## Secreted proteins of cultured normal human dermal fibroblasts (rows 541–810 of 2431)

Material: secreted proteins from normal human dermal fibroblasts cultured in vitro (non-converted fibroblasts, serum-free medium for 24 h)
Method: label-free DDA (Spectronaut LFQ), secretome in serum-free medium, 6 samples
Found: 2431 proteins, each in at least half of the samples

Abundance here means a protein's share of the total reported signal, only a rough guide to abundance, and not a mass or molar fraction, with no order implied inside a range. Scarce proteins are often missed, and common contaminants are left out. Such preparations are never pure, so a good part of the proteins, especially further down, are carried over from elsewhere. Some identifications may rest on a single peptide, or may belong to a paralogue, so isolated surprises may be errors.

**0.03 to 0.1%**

| symbol | protein name | usual location |
| --- | --- | --- |
| ADAMTS5 | A disintegrin and metalloproteinase with thrombospondin motifs 5 | secreted and extracellular space |
| ANTXR1 | Anthrax toxin receptor 1 | cell membrane and cell projection |
| AP2B1 | AP-2 complex subunit beta | cell membrane and membrane |
| APEX1 | DNA repair nuclease/redox regulator APEX1 | nucleus and nucleolus |
| CAST | Calpastatin |  |
| CAVIN3 | Caveolae-associated protein 3 | cytoplasm and membrane |
| CDH11 | Cadherin-11 | cell membrane |
| CSRP1 | Cysteine and glycine-rich protein 1 | nucleus |
| DYNC1H1 | Cytoplasmic dynein 1 heavy chain 1 | cytoplasm and cytoskeleton |
| EEA1 | Early endosome antigen 1 | cytoplasm and early endosome membrane |
| EIF4G1 | Eukaryotic translation initiation factor 4 gamma 1 | cytoplasm and nucleus |
| ENOPH1 | Enolase-phosphatase E1 | cytoplasm and nucleus |
| EPB41L3 | Band 4.1-like protein 3 | cytoplasm and cytoskeleton |
| FAM20C | Extracellular serine/threonine protein kinase FAM20C | Golgi and secreted |
| G6PD | Glucose-6-phosphate 1-dehydrogenase | cytoplasm and cytosol |
| GNPTG | N-acetylglucosamine-1-phosphotransferase subunit gamma | secreted and Golgi |
| GOLM1 | Golgi membrane protein 1 | Golgi |
| GSPT1 | Eukaryotic peptide chain release factor GTP-binding subunit ERF3A |  |
| HINT1 | Adenosine 5'-monophosphoramidase HINT1 | cytoplasm and nucleus |
| MYOF | Myoferlin | cell membrane and nucleus |
| NAP1L1 | Nucleosome assembly protein 1-like 1 | nucleus and melanosome |
| NFASC | Neurofascin | cell membrane and cell junction |
| NID2 | Nidogen-2 | secreted and extracellular space |
| NUDT5 | ADP-sugar pyrophosphatase | nucleus |
| OTUB1 | Ubiquitin thioesterase OTUB1 | cytoplasm |
| PDCD6IP | Programmed cell death 6-interacting protein | cytoplasm and cytosol |
| PROS1 | Vitamin K-dependent protein S | secreted |
| PSME1 | Proteasome activator complex subunit 1 |  |
| PTBP1 | Polypyrimidine tract-binding protein 1 | nucleus |
| PTMS | Parathymosin |  |
| QPRT | Nicotinate-nucleotide pyrophosphorylase [carboxylating] |  |
| RAB7A | Ras-related protein Rab-7a | cytoplasmic vesicle and phagosome membrane |
| RBMX | RNA-binding motif protein, X chromosome | nucleus |
| RNH1 | Ribonuclease inhibitor | cytoplasm and nucleus |
| RPS28 | Small ribosomal subunit protein eS28 | cytoplasm and cytosol |
| RSU1 | Ras suppressor protein 1 |  |
| SEPTIN7 | Septin-7 | cytoplasm and chromosome |
| SNX3 | Sorting nexin-3 | early endosome and cytoplasmic vesicle |
| SYNCRIP | Heterogeneous nuclear ribonucleoprotein Q | cytoplasm and microsome |
| TGFBR3 | Transforming growth factor beta receptor type 3 | cell membrane and secreted |
| TXNDC17 | Thioredoxin domain-containing protein 17 | cytoplasm |
| VPS35 | Vacuolar protein sorting-associated protein 35 | cytoplasm and membrane |
| ZYX | Zyxin | cytoplasm and cytoskeleton |

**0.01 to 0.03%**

| symbol | protein | usual location |
| --- | --- | --- |
| ADAM9 | Disintegrin and metalloproteinase domain-containing protein 9 | cell membrane and secreted |
| ADM | Pro-adrenomedullin | secreted |
| AK3 | GTP:AMP phosphotransferase AK3, mitochondrial | mitochondrion |
| AKR1A1 | Aldo-keto reductase family 1 member A1 | cytoplasm and cytosol |
| ALDH9A1 | 4-trimethylaminobutyraldehyde dehydrogenase | cytoplasm and cytosol |
| ALDOC | Fructose-bisphosphate aldolase |  |
| ANP32A | Acidic leucine-rich nuclear phosphoprotein 32 family member A | nucleus and cytoplasm |
| AP2M1 | AP-2 complex subunit mu | cell membrane and membrane |
| APOE | Apolipoprotein E | secreted and extracellular space |
| APRT | Adenine phosphoribosyltransferase | cytoplasm |
| ARCN1 | Coatomer subunit delta | cytoplasm and Golgi |
| ASPH | Aspartyl/asparaginyl beta-hydroxylase | endoplasmic reticulum and sarcoplasmic reticulum membrane |
| ASS1 | Argininosuccinate synthase | cytoplasm and cytosol |
| ATP1A1 | Sodium/potassium-transporting ATPase subunit alpha-1 | cell membrane and basolateral cell membrane |
| ATP2B4 | Plasma membrane calcium-transporting ATPase 4 | cell membrane and cell projection |
| ATP5F1B | ATP synthase F(1) complex subunit beta, mitochondrial | mitochondrion |
| ATP6V1E1 | V-type proton ATPase subunit E 1 | apical cell membrane and cytoplasmic vesicle |
| ATP6V1G1 | V-type proton ATPase subunit G 1 | apical cell membrane |
| B4GAT1 | Beta-1,4-glucuronyltransferase 1 | Golgi |
| BAG2 | BAG family molecular chaperone regulator 2 |  |
| BANF1 | Barrier-to-autointegration factor | nucleus and chromosome |
| BLOC1S5 | Biogenesis of lysosome-related organelles complex 1 subunit 5 |  |
| BSG | Basigin | melanosome and cell membrane |
| CACNA2D1 | Voltage-dependent calcium channel subunit alpha-2/delta-1 | membrane and cell membrane |
| CANT1 | Soluble calcium-activated nucleotidase 1 | endoplasmic reticulum and Golgi |
| CANX | Calnexin | endoplasmic reticulum and mitochondrion |
| CAPN2 | Calpain-2 catalytic subunit | cytoplasm and cell membrane |
| CARS1 | Cysteine--tRNA ligase, cytoplasmic | cytoplasm |
| CCT2 | T-complex protein 1 subunit beta | cytoplasm |
| CCT3 | T-complex protein 1 subunit gamma | cytoplasm |
| CCT4 | T-complex protein 1 subunit delta | cytoplasm and melanosome |
| CCT5 | T-complex protein 1 subunit epsilon | cytoplasm and cytoskeleton |
| CD99 | CD99 antigen | membrane |
| CDC42 | Cell division control protein 42 homolog | cell membrane and cytoplasm |
| CDH2 | Cadherin-2 | cell membrane and sarcolemma |
| CDV3 | Protein CDV3 homolog | cytoplasm |
| CEMIP | Cell migration-inducing and hyaluronan-binding protein | nucleus and cytoplasm |
| CFD | Complement factor D | secreted |
| CFL2 | Cofilin-2 | nucleus and cytoplasm |
| CHID1 | Chitinase domain-containing protein 1 | secreted and lysosome |
| CLEC3B | Tetranectin | secreted |
| CLN5 | Bis(monoacylglycero)phosphate synthase CLN5 | lysosome and membrane |
| CLTB | Clathrin light chain B | cytoplasmic vesicle membrane and membrane |
| CNDP2 | Cytosolic non-specific dipeptidase | cytoplasm |
| CNN3 | Calponin-3 |  |
| COL2A1 | Collagen alpha-1(II) chain | secreted and extracellular space |
| COL4A2 | Collagen alpha-2(IV) chain | secreted and extracellular space |
| COLEC12 | Collectin-12 | membrane |
| COPA | Coatomer subunit alpha | cytoplasm and Golgi |
| COPB1 | Coatomer subunit beta | cytoplasm and Golgi |
| COPE | Coatomer subunit epsilon | cytoplasm and Golgi |
| COPG1 | Coatomer subunit gamma-1 | cytoplasm and Golgi |
| COPS6 | COP9 signalosome complex subunit 6 | nucleus and cytoplasm |
| CORO1B | Coronin-1B | cytoplasm and cytoskeleton |
| CPNE1 | Copine-1 | nucleus and cytoplasm |
| CPPED1 | Serine/threonine-protein phosphatase CPPED1 | cytoplasm |
| CRLF1 | Cytokine receptor-like factor 1 | secreted |
| CSE1L | Exportin-2 | cytoplasm and nucleus |
| CSRP2 | Cysteine and glycine-rich protein 2 | nucleus |
| CTBS | Di-N-acetylchitobiase | lysosome |
| CYB5R3 | NADH-cytochrome b5 reductase 3 | endoplasmic reticulum and mitochondrion |
| CYGB | Cytoglobin | cytoplasm and nucleus |
| CZIB | CXXC motif containing zinc binding protein |  |
| DCTN1 | Dynactin subunit 1 | cytoplasm and cytoskeleton |
| DDX1 | ATP-dependent RNA helicase DDX1 | nucleus and cytoplasm |
| DNAJA2 | DnaJ homolog subfamily A member 2 | membrane |
| DYNLRB1 | Dynein light chain roadblock-type 1 | cytoplasm and cytoskeleton |
| E5RI56 | S-phase kinase-associated protein 1 |  |
| EFEMP2 | EGF-containing fibulin-like extracellular matrix protein 2 | secreted and extracellular space |
| EHD1 | EH domain-containing protein 1 | recycling endosome membrane and early endosome membrane |
| EIF1 | Eukaryotic translation initiation factor 1 | cytoplasm |
| EIF3I | Eukaryotic translation initiation factor 3 subunit I | cytoplasm |
| EIF4B | Eukaryotic translation initiation factor 4B |  |
| EIF4G3 | Eukaryotic translation initiation factor 4 gamma 3 |  |
| EIF4H | Eukaryotic translation initiation factor 4H | cytoplasm and perinuclear region |
| EMILIN2 | EMILIN-2 | secreted and extracellular space |
| EPRS1 | Bifunctional glutamate/proline--tRNA ligase | cytoplasm and cytosol |
| ERP44 | Endoplasmic reticulum resident protein 44 | endoplasmic reticulum |
| F8W031 | DUF3456 domain-containing protein |  |
| FABP5 | Fatty acid-binding protein 5 | cytoplasm and nucleus |
| FHL1 | Four and a half LIM domains protein 1 | cytoplasm and nucleus |
| FKBP2 | Peptidyl-prolyl cis-trans isomerase FKBP2 | endoplasmic reticulum |
| FMOD | Fibromodulin | secreted and extracellular space |
| G3BP1 | Ras GTPase-activating protein-binding protein 1 | cytoplasm and cytosol |
| GALNS | N-acetylgalactosamine-6-sulfatase | lysosome |
| GALNT2 | Polypeptide N-acetylgalactosaminyltransferase 2 | Golgi and secreted |
| GARS1 | Glycine--tRNA ligase | cytoplasm and cell projection |
| GFPT1 | Glutamine--fructose-6-phosphate aminotransferase [isomerizing] 1 |  |
| GLRX3 | Glutaredoxin-3 | cytoplasm and cytosol |
| GMFB | Glia maturation factor beta |  |
| GNB2 | Guanine nucleotide-binding protein G(I)/G(S)/G(T) subunit beta-2 | cytoplasm and perinuclear region |
| GOT1 | Aspartate aminotransferase, cytoplasmic | cytoplasm |
| GSR | Glutathione reductase, mitochondrial | mitochondrion and cytoplasm |
| GSTM2 | Glutathione S-transferase Mu 2 | cytoplasm |
| GSTT1 | Glutathione S-transferase theta-1 | cytoplasm |
| HARS1 | Histidine--tRNA ligase, cytoplasmic | cytoplasm |
| HDGF | Hepatoma-derived growth factor | nucleus and cytoplasm |
| HEBP1 | Heme-binding protein 1 | cytoplasm |
| HLA-C | HLA class I histocompatibility antigen, C alpha chain | cell membrane and endoplasmic reticulum |
| HNRNPAB | Heterogeneous nuclear ribonucleoprotein A/B | nucleus and cytoplasm |
| HNRNPD | Heterogeneous nuclear ribonucleoprotein D0 | nucleus and cytoplasm |
| HNRNPF | Heterogeneous nuclear ribonucleoprotein F | nucleus and nucleoplasm |
| HNRNPR | Heterogeneous nuclear ribonucleoprotein R | nucleus and microsome |
| HPRT1 | Hypoxanthine-guanine phosphoribosyltransferase | cytoplasm |
| HSPA9 | Stress-70 protein, mitochondrial | mitochondrion and nucleus |
| HSPB6 | Heat shock protein beta-6 | cytoplasm and nucleus |
| HSPBP1 | Hsp70-binding protein 1 |  |
| HSPH1 | Heat shock protein 105 kDa | cytoplasm |
| ILF2 | Interleukin enhancer-binding factor 2 | nucleus and nucleolus |
| ILF3 | Interleukin enhancer-binding factor 3 | nucleus and nucleolus |
| IPO5 | Importin-5 | cytoplasm and nucleus |
| IRGQ | Immunity-related GTPase family Q protein | lysosome and cytoplasmic vesicle |
| ITGA1 | Integrin alpha-1 | membrane |
| ITGA2 | Integrin alpha-2 | membrane |
| ITGB5 | Integrin beta-5 | cell membrane |
| KCTD12 | BTB/POZ domain-containing protein KCTD12 | presynaptic cell membrane and postsynaptic cell membrane |
| LAP3 | Cytosol aminopeptidase | cytoplasm |
| LDLR | Low-density lipoprotein receptor | cell membrane and membrane |
| LMAN2 | Vesicular integral-membrane protein VIP36 | endoplasmic reticulum and Golgi |
| LMO7 | LIM domain 7 |  |
| MAN2B2 | Epididymis-specific alpha-mannosidase | secreted |
| MANBA | Beta-mannosidase | lysosome |
| MAT2A | S-adenosylmethionine synthase isoform type-2 |  |
| MAT2B | Methionine adenosyltransferase 2 subunit beta |  |
| ME1 | NADP-dependent malic enzyme | cytoplasm |
| MESD | LRP chaperone MESD | endoplasmic reticulum |
| MFAP4 | Microfibril-associated glycoprotein 4 | secreted and extracellular space |
| MMP10 | Stromelysin-2 | secreted and extracellular space |
| MRC2 | C-type mannose receptor 2 | membrane |
| MTHFD1 | C-1-tetrahydrofolate synthase, cytoplasmic | cytoplasm |
| MYLK | Myosin light chain kinase, smooth muscle | cytoplasm and cell projection |
| NAGK | N-acetyl-D-glucosamine kinase |  |
| NANS | N-acetylneuraminate-9-phosphate synthase |  |
| NAP1L4 | Nucleosome assembly protein 1-like 4 | nucleus and cytoplasm |
| NCL | Nucleolin | nucleus and nucleolus |
| NNMT | Nicotinamide N-methyltransferase | cytoplasm |
| NONO | Non-POU domain-containing octamer-binding protein | nucleus and nucleolus |
| NPM1 | Nucleophosmin | nucleus and nucleolus |
| NPTN | Neuroplastin | cell membrane and postsynaptic density |
| NQO2 | Ribosyldihydronicotinamide dehydrogenase [quinone] | cytoplasm |
| NRBP1 | Nuclear receptor-binding protein | cytoplasm and cell cortex |
| OLFML2B | Olfactomedin-like protein 2B | secreted |
| P3H1 | Prolyl 3-hydroxylase 1 | endoplasmic reticulum and secreted |
| PAFAH1B1 | Platelet-activating factor acetylhydrolase IB subunit beta | cytoplasm and cytoskeleton |
| PALM2AKAP2 | PALM2-AKAP2 fusion protein | apical cell membrane |
| PCBP1 | Poly(rC)-binding protein 1 | nucleus and cytoplasm |
| PCBP2 | Poly(rC)-binding protein 2 | nucleus and cytoplasm |
| PDCD6 | Programmed cell death protein 6 | endoplasmic reticulum and cytoplasmic vesicle |
| PDGFRB | Platelet-derived growth factor receptor beta | cell membrane and cytoplasmic vesicle |
| PEF1 | Peflin | cytoplasm and endoplasmic reticulum |
| PGRMC1 | Membrane-associated progesterone receptor component 1 | microsome membrane and smooth endoplasmic reticulum membrane |
| PHPT1 | 14 kDa phosphohistidine phosphatase | cytoplasm |
| PITPNB | Phosphatidylinositol transfer protein beta isoform | Golgi and endoplasmic reticulum |
| PLAU | Urokinase-type plasminogen activator | secreted |
| PODN | Podocan | secreted and extracellular space |
| PPA1 | Inorganic pyrophosphatase | cytoplasm |
| PPIC | Peptidyl-prolyl cis-trans isomerase C | cytoplasm |
| PPP1R2 | Protein phosphatase inhibitor 2 |  |
| PPP1R7 | Protein phosphatase 1 regulatory subunit 7 | nucleus |
| PPP3CA | Protein phosphatase 3 catalytic subunit alpha | cytoplasm and cell membrane |
| PRMT1 | Protein arginine N-methyltransferase 1 | nucleus and nucleoplasm |
| PSG2 | Pregnancy-specific beta-1-glycoprotein 2 | secreted |
| PSMB2 | Proteasome subunit beta type-2 | cytoplasm and nucleus |
| PSMB3 | Proteasome subunit beta type-3 | cytoplasm and nucleus |
| PSMB6 | Proteasome subunit beta type-6 | cytoplasm and nucleus |
| PSMB7 | Proteasome subunit beta type-7 | cytoplasm and nucleus |
| PSMD2 | 26S proteasome non-ATPase regulatory subunit 2 |  |
| PSME2 | Proteasome activator complex subunit 2 |  |
| PTPRG | Receptor-type tyrosine-protein phosphatase gamma | membrane |
| RAB1A | Ras-related protein Rab-1A | Golgi and endoplasmic reticulum |
| RACK1 | Small ribosomal subunit protein RACK1 | cell membrane and cytoplasm |
| RAN | GTP-binding nuclear protein Ran | nucleus and cytoplasm |
| RAP1A | Ras-related protein Rap-1A | cell membrane and cytoplasm |
| RNASET2 | Ribonuclease T2 | secreted and lysosome |
| RNPEP | Aminopeptidase B | secreted |
| RPL15 | Large ribosomal subunit protein eL15 | cytoplasm |
| RPL21 | Large ribosomal subunit protein eL21 | cytoplasm and cytosol |
| RPL27A | Large ribosomal subunit protein uL15 | cytoplasm |
| RPL7 | Large ribosomal subunit protein uL30 | cytoplasm |
| RPS13 | Small ribosomal subunit protein uS15 | cytoplasm and nucleus |
| RPS15A | Small ribosomal subunit protein uS8 | cytoplasm and nucleus |
| RPS16 | Small ribosomal subunit protein uS9 | cytoplasm and nucleus |
| RPS18 | Small ribosomal subunit protein uS13 | cytoplasm |
| RPS2 | Small ribosomal subunit protein uS5 | cytoplasm and nucleus |
| RPS23 | Small ribosomal subunit protein uS12 | cytoplasm and cytosol |
| RPS25 | Small ribosomal subunit protein eS25 | cytoplasm |
| RPS8 | Small ribosomal subunit protein eS8 | cytoplasm and membrane |
| SCARB2 | Lysosome membrane protein 2 | lysosome |
| SCIN | Scinderin | cytoplasm and cytoskeleton |
| SCRN1 | Secernin-1 | cytoplasm |
| SCUBE3 | Signal peptide, CUB and EGF-like domain-containing protein 3 | secreted and cell surface |
| SEC22B | Vesicle-trafficking protein SEC22b | endoplasmic reticulum and Golgi |
| SEC23A | Protein transport protein Sec23A | cytoplasmic vesicle and copii-coated vesicle membrane |
| SEC31A | Protein transport protein Sec31A | cytoplasm and cytoplasmic vesicle |
| SELENOF | Selenoprotein F | endoplasmic reticulum |
| SERPINB1 | Leukocyte elastase inhibitor | secreted and cytoplasm |
| SERPINB8 | Serpin B8 | cytoplasm |
| SIAE | Sialate O-acetylesterase | lysosome and cytoplasm |
| SLC3A2 | Amino acid transporter heavy chain SLC3A2 | apical cell membrane and cell membrane |
| SMS | Spermine synthase |  |
| SNX12 | Sorting nexin-12 | membrane |
| SNX9 | Sorting nexin-9 | cytoplasmic vesicle membrane and cell membrane |
| SOD3 | Extracellular superoxide dismutase [Cu-Zn] | secreted and extracellular space |
| SPECC1 | Sperm antigen with calponin homology and coiled-coil domains 1 |  |
| SRI | Sorcin | cytoplasm and sarcoplasmic reticulum membrane |
| ST13 | Hsc70-interacting protein | cytoplasm |
| STAT1 | Signal transducer and activator of transcription 1-alpha/beta | cytoplasm and nucleus |
| STMN1 | Stathmin | cytoplasm and cytoskeleton |
| SUMO3 | Small ubiquitin-related modifier 3 | cytoplasm and nucleus |
| TCP1 | T-complex protein 1 subunit alpha | cytoplasm and cytosol |
| TFG | Protein TFG | endoplasmic reticulum |
| TLN2 | Talin-2 | cytoplasm and cell junction |
| TMPO | Lamina-associated polypeptide 2, isoform alpha | nucleus and chromosome |
| TSKU | Tsukushi | secreted |
| TSN | Translin | cytoplasm and nucleus |
| TXNDC12 | Thioredoxin domain-containing protein 12 | endoplasmic reticulum |
| UBA3 | NEDD8-activating enzyme E1 catalytic subunit |  |
| UBE2K | Ubiquitin-conjugating enzyme E2 K | cytoplasm |
| UCHL3 | Ubiquitin carboxyl-terminal hydrolase isozyme L3 | cytoplasm |
| UGDH | UDP-glucose 6-dehydrogenase |  |
| VIT | Vitrin | secreted and extracellular space |
| VPS26A | Vacuolar protein sorting-associated protein 26A | cytoplasm and endosome membrane |
| WNT5B | Protein Wnt-5b | secreted and extracellular space |
| XRCC6 | X-ray repair cross-complementing protein 6 | nucleus and chromosome |
| YBX1 | Y-box-binding protein 1 | cytoplasm and nucleus |
| YWHAH | 14-3-3 protein eta |  |
| ZPR1 | Zinc finger protein ZPR1 | nucleus and nucleolus |